AP3S1 (AP-3 complex subunit sigma-1), Bos taurus [Q2YDH6]

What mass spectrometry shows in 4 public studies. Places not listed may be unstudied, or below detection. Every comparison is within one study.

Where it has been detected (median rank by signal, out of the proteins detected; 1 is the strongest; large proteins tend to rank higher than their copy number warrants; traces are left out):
- myoblasts; #1800 of 4800 (1 study)
- granulosa cells; #1900 of 4100 (1 study)
- arcuate nucleus; #2700 of 4300 (1 study)
- testis; #3000 of 4400 (1 study)

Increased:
- conventional differentiation medium vs undifferentiated myoblasts in myoblast medium — primary bovine myoblast lines derived from skeletal muscle and expanded in culture — 1.6x (n=2)